## Nitrososphaera viennensis Iron-sulfur cluster carrier protein (NVIE_003770)

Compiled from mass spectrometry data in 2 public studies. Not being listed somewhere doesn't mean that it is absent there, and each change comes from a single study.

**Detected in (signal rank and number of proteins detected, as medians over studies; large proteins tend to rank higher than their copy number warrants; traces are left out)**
  cultured cells	#210 of 1100 (2 studies, 190 to 220)

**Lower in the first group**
  0.1 mM vs 2 mM inorganic carbon, with catalase [Nitrososphaera viennensis strain EN76 cultures]: 2.5-fold (n=9)
  0 mM vs 0.25 mM inorganic carbon, with pyruvate [Nitrososphaera viennensis strain EN76 cultures]: 1.5-fold (n=5)